# CAAX prenyl protease (EGM_00534), Macaca fascicularis

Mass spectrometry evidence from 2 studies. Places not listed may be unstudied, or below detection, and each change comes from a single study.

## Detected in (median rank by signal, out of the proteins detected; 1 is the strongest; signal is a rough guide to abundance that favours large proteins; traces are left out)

- liver | no. 2600 of 4300 (1 study)
- spinal cord | no. 2900 of 5200 (1 study)
- cerebral cortex | no. 3100 of 5300 (1 study)